Equus caballus SWI/SNF related, matrix associated, actin dependent regulator of chromatin, subfamily a, member 5 (SMARCA5) [F7AE75]

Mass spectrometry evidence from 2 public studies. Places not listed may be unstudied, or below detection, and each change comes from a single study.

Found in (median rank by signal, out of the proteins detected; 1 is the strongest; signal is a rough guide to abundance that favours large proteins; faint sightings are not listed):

* myofibroblasts [rank 2300 of 3200 (1 study)]
* superficial digital flexor tendon [rank 2800 of 4600 (1 study)]
* deep digital flexor tendon [rank 2700 of 3900 (1 study)]